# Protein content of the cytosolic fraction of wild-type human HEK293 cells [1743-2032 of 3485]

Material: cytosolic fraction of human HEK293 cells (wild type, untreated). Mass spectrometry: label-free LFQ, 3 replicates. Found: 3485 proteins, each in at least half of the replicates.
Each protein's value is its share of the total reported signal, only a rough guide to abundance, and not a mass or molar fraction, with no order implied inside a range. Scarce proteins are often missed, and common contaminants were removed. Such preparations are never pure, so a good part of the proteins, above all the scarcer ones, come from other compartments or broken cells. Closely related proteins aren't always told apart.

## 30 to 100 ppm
gene,name,annotated_in
ACBD7,Acyl-CoA-binding domain-containing protein 7,
ACTR10,Actin-related protein 10,cytoplasm and cytoskeleton
ADD3,Gamma-adducin,cytoplasm and cytoskeleton
AFG2A,ATPase family gene 2 protein homolog A,cytoplasm and mitochondrion
AMD1,S-adenosylmethionine decarboxylase proenzyme,
ANAPC1,Anaphase-promoting complex subunit 1,
ANK3,Ankyrin-3,cytoplasm and cytoskeleton
AQR,RNA helicase aquarius,nucleus and nucleoplasm
ARFGAP1,ADP-ribosylation factor GTPase-activating protein 1,cytoplasm and Golgi
ARFIP1,Arfaptin-1,Golgi
ARHGEF2,Rho guanine nucleotide exchange factor 2,cytoplasm and cytoskeleton
ATP5F1B,"ATP synthase F(1) complex subunit beta, mitochondrial",mitochondrion
BTAF1,TATA-binding protein-associated factor 172,nucleus
CAB39,Calcium-binding protein 39,cytoplasm
CDC16,Cell division cycle protein 16 homolog,cytoplasm and cytoskeleton
CHD4,Chromodomain-helicase-DNA-binding protein 4,nucleus and cytoplasm
CHMP4A,Charged multivesicular body protein 4a,cytoplasmic vesicle membrane and late endosome membrane
CHMP5,Charged multivesicular body protein 5,cytoplasm and cytosol
CHUK,Inhibitor of nuclear factor kappa-B kinase subunit alpha,cytoplasm and nucleus
CMTR1,Cap-specific mRNA (nucleoside-2'-O-)-methyltransferase 1,nucleus
COG1,Conserved oligomeric Golgi complex subunit 1,Golgi
COG2,Conserved oligomeric Golgi complex subunit 2,Golgi
COG8,Conserved oligomeric Golgi complex subunit 8,Golgi
COMMD3,COMM domain-containing protein 3,cytoplasm and nucleus
COMT,Catechol O-methyltransferase,cytoplasm and cell membrane
CRTAP,Cartilage-associated protein,secreted and extracellular space
CRYZL1,Quinone oxidoreductase-like protein 1,early endosome
CYB5R4,Cytochrome b5 reductase 4,endoplasmic reticulum
DAZAP1,DAZ-associated protein 1,cytoplasm and nucleus
DBR1,Lariat debranching enzyme,nucleus
DERA,Deoxyribose-phosphate aldolase,cytoplasm and cytoplasmic granule
DHX16,Pre-mRNA-splicing factor ATP-dependent RNA helicase DHX16,nucleus and nucleoplasm
DPCD,Protein DPCD,
DPH1,2-(3-amino-3-carboxypropyl)histidine synthase subunit 1,nucleus and cytoplasm
DPH2,2-(3-amino-3-carboxypropyl)histidine synthase subunit 2,
DR1,Protein Dr1,nucleus
DRAP1,Dr1-associated corepressor,nucleus
DUS1L,tRNA-dihydrouridine(16/17) synthase [NAD(P)(+)]-like,cytoplasm and nucleus
DYNC1LI1,Cytoplasmic dynein 1 light intermediate chain 1,cytoplasm and chromosome
EEA1,Early endosome antigen 1,cytoplasm and early endosome membrane
EEF1A2,Elongation factor 1-alpha 2,endoplasmic reticulum
EIF2D,Eukaryotic translation initiation factor 2D,cytoplasm
ELAVL1,ELAV-like protein 1,cytoplasm and nucleus
EML4,Echinoderm microtubule-associated protein-like 4,cytoplasm and cytoskeleton
EXOSC3,Exosome complex component RRP40,cytoplasm and nucleus
FBXO17,F-box only protein 17,
GAK,Cyclin-G-associated kinase,cytoplasm and perinuclear region
GALE,UDP-glucose 4-epimerase,
GALM,Galactose mutarotase,cytoplasm
GMPPA,Mannose-1-phosphate guanylyltransferase regulatory subunit alpha,cytoplasm
GSK3A,Glycogen synthase kinase-3 alpha,
HEBP1,Heme-binding protein 1,cytoplasm
HEXIM1,Protein HEXIM1,nucleus and cytoplasm
HIRIP3,HIRA-interacting protein 3,nucleus
IAH1,Isoamyl acetate-hydrolyzing esterase 1 homolog,
IFT27,Intraflagellar transport protein 27 homolog,cell projection and cilium
IRF2BP1,Interferon regulatory factor 2-binding protein 1,nucleus
IRF2BP2,Interferon regulatory factor 2-binding protein 2,cytoplasm and nucleus
ITPK1,Inositol-tetrakisphosphate 1-kinase,
KEAP1,Kelch-like ECH-associated protein 1,cytoplasm and nucleus
KIF2A,Kinesin-like protein KIF2A,cytoplasm and cytoskeleton
KIF3A,Kinesin-like protein KIF3A,cytoplasm and cytoskeleton
LACTB2,Endoribonuclease LACTB2,mitochondrion
LANCL2,LanC-like protein 2,nucleus and cytoplasm
LRPAP1,Alpha-2-macroglobulin receptor-associated protein,rough endoplasmic reticulum lumen and endoplasmic reticulum
MAP2K3,Dual specificity mitogen-activated protein kinase kinase 3,
MAPK9,Mitogen-activated protein kinase 9,cytoplasm and nucleus
MKLN1,Muskelin,cytoplasm and cytosol
MLLT11,Protein AF1q,nucleus and cytoplasm
MOCS2,Molybdopterin synthase catalytic subunit,cytoplasm and cytosol
MYL1/MYL3,"Myosin light chain 1/3, skeletal muscle isoform",
NAGK,N-acetyl-D-glucosamine kinase,
NELFE,Negative elongation factor E,nucleus and chromosome
NLE1,Notchless protein homolog 1,nucleus and nucleolus
NOP2,28S rRNA (cytosine(4447)-C(5))-methyltransferase,nucleus and nucleolus
NT5C3B,7-methylguanosine phosphate-specific 5'-nucleotidase,cytoplasm
NTPCR,Cancer-related nucleoside-triphosphatase,
NUP62,Nuclear pore glycoprotein p62,nucleus and nuclear pore complex
OTUD5,OTU domain-containing protein 5,nucleus
PAAF1,Proteasomal ATPase-associated factor 1,
PACSIN2,Protein kinase C and casein kinase substrate in neurons protein 2,cytoplasm and cytoskeleton
PARN,Poly(A)-specific ribonuclease PARN,nucleus and cytoplasm
PCNP,PEST proteolytic signal-containing nuclear protein,nucleus
PCYT2,Ethanolamine-phosphate cytidylyltransferase,
PI4KB,Phosphatidylinositol 4-kinase beta,endomembrane system and mitochondrion
PNMA2,Paraneoplastic antigen Ma2,nucleus and nucleolus
POFUT1,GDP-fucose protein O-fucosyltransferase 1,endoplasmic reticulum
POLE3,DNA polymerase epsilon subunit 3,nucleus
POLR2L,"DNA-directed RNA polymerases I, II, and III subunit RPABC5",nucleus and nucleolus
POLR3C,DNA-directed RNA polymerase III subunit RPC3,nucleus
POLR3E,DNA-directed RNA polymerase III subunit RPC5,nucleus
POLR3F,DNA-directed RNA polymerase III subunit RPC6,nucleus
PPCS,Phosphopantothenate--cysteine ligase,
PPIE,Peptidyl-prolyl cis-trans isomerase E,nucleus
PPP3R1,Calcineurin subunit B type 1,cytoplasm and cytosol
PQBP1,Polyglutamine-binding protein 1,nucleus and cytoplasmic granule
PRKAR2B,cAMP-dependent protein kinase type II-beta regulatory subunit,cytoplasm and cell membrane
PRPF38A,Pre-mRNA-splicing factor 38A,nucleus
PSMD9,26S proteasome non-ATPase regulatory subunit 9,
PSMG4,Proteasome assembly chaperone 4,
PTER,N-acetyltaurine hydrolase,cytoplasm and cytosol
RAB4A,Ras-related protein Rab-4A,membrane and cytoplasm
RBM12B,RNA-binding protein 12B,
RBM28,RNA-binding protein 28,nucleus and nucleolus
RBM4,RNA-binding protein 4,nucleus and nucleolus
RBMX,"RNA-binding motif protein, X chromosome",nucleus
RFK,Riboflavin kinase,cytoplasm
RIOK2,Serine/threonine-protein kinase RIO2,cytoplasm
RNF114,E3 ubiquitin-protein ligase RNF114,cytoplasm and nucleus
RNMT,mRNA cap guanine-N(7) methyltransferase,nucleus
RPE,Ribulose-phosphate 3-epimerase,
RPRD1B,Regulation of nuclear pre-mRNA domain-containing protein 1B,nucleus
RRAGA,Ras-related GTP-binding protein A,cytoplasm and nucleus
RSF1,Remodeling and spacing factor 1,nucleus
RTL8C,Retrotransposon Gag-like protein 8C,
SAP18,Histone deacetylase complex subunit SAP18,nucleus and cytoplasm
SCRN3,Secernin-3,
SEPTIN9,Septin-9,cytoplasm and cytoskeleton
SF3B6,Splicing factor 3B subunit 6,nucleus
SFSWAP,"Splicing factor, suppressor of white-apricot homolog",nucleus
SGTB,Small glutamine-rich tetratricopeptide repeat-containing protein beta,
SH3BGRL,Adapter SH3BGRL,cytoplasm and cytosol
SH3BGRL3,SH3 domain-binding glutamic acid-rich-like protein 3,cytoplasm and cytosol
SNX12,Sorting nexin-12,membrane
SPC24,Kinetochore protein Spc24,nucleus and chromosome
SPR,Sepiapterin reductase,cytoplasm
STAT5B/STAT5A,Signal transducer and activator of transcription 5B,cytoplasm and nucleus
STK39,STE20/SPS1-related proline-alanine-rich protein kinase,cytoplasm and nucleus
TANGO6,Transport and Golgi organization protein 6 homolog,membrane
TATDN1,Deoxyribonuclease TATDN1,nucleus
TFIP11,Tuftelin-interacting protein 11,cytoplasm and nucleus
TK1,"Thymidine kinase, cytosolic",cytoplasm
TPRKB,EKC/KEOPS complex subunit TPRKB,cytoplasm and cytosol
TRMT11,tRNA (guanine(10)-N(2))-methyltransferase TRMT11,cytoplasm
TRMT5,tRNA (guanine(37)-N(1))-methyltransferase,mitochondrion and nucleus
TUBGCP2,Gamma-tubulin complex component 2,cytoplasm and cytoskeleton
UBE2G1,Ubiquitin-conjugating enzyme E2 G1,
UBE2H,Ubiquitin-conjugating enzyme E2 H,
UBE2R2,Ubiquitin-conjugating enzyme E2 R2,
UBE2Z,Ubiquitin-conjugating enzyme E2 Z,cytoplasm and nucleus
UBR1,E3 ubiquitin-protein ligase UBR1,cytoplasm and cytosol
UFM1,Ubiquitin-fold modifier 1,nucleus and cytoplasm
VPS33A,Vacuolar protein sorting-associated protein 33A,cytoplasmic vesicle and late endosome membrane
WDR3,WD repeat-containing protein 3,nucleus and nucleolus
WDR55,WD repeat-containing protein 55,nucleus and nucleolus
WDR82,WD repeat-containing protein 82,nucleus and chromosome
XIAP,E3 ubiquitin-protein ligase XIAP,cytoplasm and nucleus
XPO4,Exportin-4,cytoplasm and nucleus
XRCC4,DNA repair protein XRCC4,nucleus and chromosome
YOD1,Ubiquitin thioesterase OTU1,cytoplasm
ZC3H4,Zinc finger CCCH domain-containing protein 4,chromosome
ZWILCH,Protein zwilch homolog,chromosome and centromere
ZYG11B,Protein zyg-11 homolog B,cytoplasm
ZZEF1,Zinc finger ZZ-type and EF-hand domain-containing protein 1,

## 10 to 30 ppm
gene_name,protein_name,annotated_in
ABHD14B,Putative protein-lysine deacylase ABHD14B,cytoplasm and nucleus
ACOT1/ACOT2,Acyl-coenzyme A thioesterase 1,cytoplasm and cytosol
ACTR1B,Beta-centractin,cytoplasm and cytoskeleton
ACYP1,Acylphosphatase-1,
AIF1L,Allograft inflammatory factor 1-like,cytoplasm and cytoskeleton
ANAPC5,Anaphase-promoting complex subunit 5,nucleus and cytoplasm
ANKMY2,Ankyrin repeat and MYND domain-containing protein 2,cell projection and cilium
ARPP19,cAMP-regulated phosphoprotein 19,cytoplasm
AS3MT,Arsenite methyltransferase,cytoplasm and cytosol
ATG7,Ubiquitin-like modifier-activating enzyme ATG7,cytoplasm and preautophagosomal structure
ATP6V1C1,V-type proton ATPase subunit C 1,cytoplasmic vesicle and secretory vesicle
BAG5,BAG family molecular chaperone regulator 5,
BCAS2,Pre-mRNA-splicing factor SPF27,nucleus and nucleolus
C1orf52,UPF0690 protein C1orf52,
CCDC97,Coiled-coil domain-containing protein 97,nucleus
CDC34,Ubiquitin-conjugating enzyme E2 R1,cytoplasm and nucleus
CEP170,Centrosomal protein of 170 kDa,cytoplasm and cytoskeleton
CIRBP,Cold-inducible RNA-binding protein,nucleus and nucleoplasm
CKAP2,Cytoskeleton-associated protein 2,cytoplasm and cytoskeleton
CNOT3,CCR4-NOT transcription complex subunit 3,cytoplasm and nucleus
CNOT9,CCR4-NOT transcription complex subunit 9,nucleus and cytoplasm
COX6B1,Cytochrome c oxidase subunit 6B1,mitochondrion
CS,"Citrate synthase, mitochondrial",mitochondrion
CTDP1,RNA polymerase II subunit A C-terminal domain phosphatase,nucleus and cytoplasm
DDX47,Probable ATP-dependent RNA helicase DDX47,nucleus and nucleolus
DHX37,Probable ATP-dependent RNA helicase DHX37,nucleus and nucleolus
DHX40,Probable ATP-dependent RNA helicase DHX40,
DLGAP5,Disks large-associated protein 5,nucleus and cytoplasm
DNAJB11,DnaJ homolog subfamily B member 11,endoplasmic reticulum
DUSP12,Dual specificity protein phosphatase 12,nucleus and cytoplasm
EBNA1BP2,Probable rRNA-processing protein EBP2,nucleus and nucleolus
EFHD1,EF-hand domain-containing protein D1,mitochondrion
EIF4E2,Eukaryotic translation initiation factor 4E type 2,cytoplasm and p-body
EIF4EBP1,Eukaryotic translation initiation factor 4E-binding protein 1,cytoplasm and nucleus
EXOSC2,Exosome complex component RRP4,cytoplasm and nucleus
EXOSC6,Exosome complex component MTR3,cytoplasm and nucleus
FADD,FAS-associated death domain protein,cytoplasm
FBXO22,F-box only protein 22,cytoplasm and nucleus
FBXO7,F-box only protein 7,cytoplasm and nucleus
FERMT2,Fermitin family homolog 2,cytoplasm and cell cortex
FHIP2A,FHF complex subunit HOOK interacting protein 2A,
FMR1,Fragile X messenger ribonucleoprotein 1,cytoplasm and cytoplasmic ribonucleoprotein granule
FTSJ3,pre-rRNA 2'-O-ribose RNA methyltransferase FTSJ3,nucleus and nucleolus
GAN,Gigaxonin,cytoplasm and cytoskeleton
GAR1,H/ACA ribonucleoprotein complex subunit 1,nucleus and nucleolus
GMNN,Geminin,cytoplasm and nucleus
GNAS,Guanine nucleotide-binding protein G(s) subunit alpha isoforms short,cell membrane
GPALPP1,GPALPP motifs-containing protein 1,
GPD1L,Glycerol-3-phosphate dehydrogenase 1-like protein,cytoplasm
GPSM1,G-protein-signaling modulator 1,cytoplasm and cytosol
GUK1,Guanylate kinase,photoreceptor inner segment and cytoplasm
H2BC26/H2BC21/H2BC3/…,Histone H2B type 3-B,nucleus and chromosome
HAUS5,HAUS augmin-like complex subunit 5,cytoplasm and cytoskeleton
HDAC1,Histone deacetylase 1,nucleus
HNRNPH3,Heterogeneous nuclear ribonucleoprotein H3,nucleus
HNRNPL,Heterogeneous nuclear ribonucleoprotein L,nucleus and nucleoplasm
HSBP1,Heat shock factor-binding protein 1,nucleus
IWS1,Protein IWS1 homolog,nucleus
KIF21A,Kinesin-like protein KIF21A,cytoplasm and cytoskeleton
LGALSL,Galectin-related protein,
LSM12,Protein LSM12,cytoplasm
LSM6,U6 snRNA-associated Sm-like protein LSm6,cytoplasm and nucleus
MAP2K4,Dual specificity mitogen-activated protein kinase kinase 4,cytoplasm and nucleus
MEMO1,Protein MEMO1,
MIS18A,Protein Mis18-alpha,nucleus and chromosome
MOB4,MOB-like protein phocein,cytoplasm and perinuclear region
MORF4L2,Mortality factor 4-like protein 2,nucleus
MTRR,Methionine synthase reductase,cytoplasm
NAA20,N-alpha-acetyltransferase 20,cytoplasm and nucleus
NAA35,"N-alpha-acetyltransferase 35, NatC auxiliary subunit",cytoplasm
NCBP2,Nuclear cap-binding protein subunit 2,nucleus and cytoplasm
NELFA,Negative elongation factor A,nucleus
NEMF,Ribosome quality control complex subunit NEMF,cytoplasm and cytosol
NIT1,Deaminated glutathione amidase,mitochondrion and cytoplasm
NSF,Vesicle-fusing ATPase,cytoplasm
NT5C,"5'(3')-deoxyribonucleotidase, cytosolic type",cytoplasm
NUDT12,NAD-capped RNA hydrolase NUDT12,cytoplasm and peroxisome
NUDT3,Diphosphoinositol polyphosphate phosphohydrolase 1,cytoplasm and nucleus
NUDT9,"ADP-ribose pyrophosphatase, mitochondrial",mitochondrion
NUP88,Nuclear pore complex protein Nup88,nucleus and nuclear pore complex
OCRL,Inositol polyphosphate 5-phosphatase OCRL,cytoplasmic vesicle and phagosome membrane
OVCA2,Esterase OVCA2,
PAIP2,Polyadenylate-binding protein-interacting protein 2,cytoplasm
PAPSS2,Bifunctional 3'-phosphoadenosine 5'-phosphosulfate synthase 2,
PEX19,Peroxisomal biogenesis factor 19,cytoplasm and peroxisome
PEX5,Peroxisomal targeting signal 1 receptor,cytoplasm and cytosol
PHF5A,PHD finger-like domain-containing protein 5A,nucleus
PHKG2,"Phosphorylase b kinase gamma catalytic chain, liver/testis isoform",
PI4KA,Phosphatidylinositol 4-kinase alpha,cytoplasm and cell membrane
PKN1,Serine/threonine-protein kinase N1,cytoplasm and nucleus
PNN,Pinin,nucleus and cell junction
POLR1A,DNA-directed RNA polymerase I subunit RPA1,nucleus and nucleolus
POLR2D,DNA-directed RNA polymerase II subunit RPB4,nucleus
POLR2I,DNA-directed RNA polymerase II subunit RPB9,nucleus and nucleolus
POLR2J/POLR2J3/POLR2J2,DNA-directed RNA polymerase II subunit RPB11-a,nucleus
POLR3B,DNA-directed RNA polymerase III subunit RPC2,nucleus and cytoplasm
PPIL3,Peptidyl-prolyl cis-trans isomerase-like 3,
PPP2R2D,Serine/threonine-protein phosphatase 2A 55 kDa regulatory subunit B delta isoform,cytoplasm
PRKCI,Protein kinase C iota type,cytoplasm and membrane
PRKRA,Interferon-inducible double-stranded RNA-dependent protein kinase activator A,cytoplasm and perinuclear region
PRUNE1,Exopolyphosphatase PRUNE1,cytoplasm and nucleus
PWP2,Periodic tryptophan protein 2 homolog,nucleus and nucleolus
QKI,KH domain-containing RNA-binding protein QKI,nucleus and cytoplasm
QRICH1,Transcriptional regulator QRICH1,nucleus and cytoplasm
RAB14,Ras-related protein Rab-14,recycling endosome and early endosome membrane
RABIF,Guanine nucleotide exchange factor MSS4,
RBM42,RNA-binding protein 42,nucleus and cytoplasm
RBX1,E3 ubiquitin-protein ligase RBX1,cytoplasm and nucleus
REPS1,RalBP1-associated Eps domain-containing protein 1,membrane and clathrin-coated pit
RNASEH2B,Ribonuclease H2 subunit B,nucleus
RRP1B,Ribosomal RNA processing protein 1 homolog B,nucleus and nucleolus
SEC24A,Protein transport protein Sec24A,cytoplasmic vesicle and copii-coated vesicle membrane
SRSF4,Serine/arginine-rich splicing factor 4,nucleus
STK24,Serine/threonine-protein kinase 24,cytoplasm and nucleus
STRN3,Striatin-3,cytoplasm and membrane
STXBP2,Syntaxin-binding protein 2,
TAB1,TGF-beta-activated kinase 1 and MAP3K7-binding protein 1,cytoplasm and cytosol
TERF2IP,Telomeric repeat-binding factor 2-interacting protein 1,nucleus and cytoplasm
TMA16,Translation machinery-associated protein 16,nucleus
TP53RK,EKC/KEOPS complex subunit TP53RK,cytoplasm and nucleus
TRNT1,"CCA tRNA nucleotidyltransferase 1, mitochondrial",mitochondrion and cytoplasm
TTC33,Tetratricopeptide repeat protein 33,
TTK,Dual specificity protein kinase TTK,
UBE2Q1,Ubiquitin-conjugating enzyme E2 Q1,nucleus and cell projection
UBQLN4,Ubiquilin-4,nucleus and cytoplasm
URI1,Unconventional prefoldin RPB5 interactor 1,nucleus and cytoplasm
USP19,Ubiquitin carboxyl-terminal hydrolase 19,endoplasmic reticulum
WAPL,Wings apart-like protein homolog,nucleus and chromosome
WASHC2A,WASH complex subunit 2A,early endosome membrane and cell membrane
WBP11,WW domain-binding protein 11,nucleus and cytoplasm
WDR48,WD repeat-containing protein 48,nucleus and cytoplasm
WDR5,WD repeat-containing protein 5,nucleus
WNK1,Serine/threonine-protein kinase WNK1,cytoplasm and nucleus
WRAP53,Telomerase Cajal body protein 1,nucleus and cajal body
XRCC1,DNA repair protein XRCC1,nucleus and chromosome
YTHDF3,YTH domain-containing family protein 3,cytoplasm and cytosol